== Homo sapiens AJAP1 Adherens junction-associated protein 1 [Q9UKB5] ==

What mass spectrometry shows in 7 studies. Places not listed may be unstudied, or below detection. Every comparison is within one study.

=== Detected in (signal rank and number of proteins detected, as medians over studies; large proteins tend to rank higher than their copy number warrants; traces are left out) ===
• cerebrospinal fluid — rank 640 of 1100 (5 studies, 80 to 680)
• SaOS-2 cells — rank 4800 of 7000 (1 study)

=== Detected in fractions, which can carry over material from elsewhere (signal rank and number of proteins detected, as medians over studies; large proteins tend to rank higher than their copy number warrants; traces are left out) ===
• cerebrospinal fluid, bead-enriched fraction — rank 370 of 1500 (1 study)

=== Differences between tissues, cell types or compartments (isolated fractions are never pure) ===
• extracellular vesicles vs input CSF, in Homo sapiens cerebrospinal fluid: quantified only in input CSF (n=2, technical repeats)